== HSTN (Histatherin) in Bos taurus ==

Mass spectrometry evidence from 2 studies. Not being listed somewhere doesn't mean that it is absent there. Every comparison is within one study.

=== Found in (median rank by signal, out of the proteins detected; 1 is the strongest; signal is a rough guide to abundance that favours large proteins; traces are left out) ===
  milk somatic cells: rank 74 of 1500 (1 study)
  Brie cheese (microbial community with Bos taurus): rank 80 of 1400 (1 study)
  milk: rank 45 of 400 (1 study)
  cottage cheese (microbial community with Bos taurus): rank 83 of 700 (1 study)
  sour cream (microbial community with Bos taurus): rank 66 of 400 (1 study)
  yogurt (microbial community with Bos taurus): rank 100 of 580 (1 study)
  kefir (microbial community with Bos taurus): rank 91 of 390 (1 study)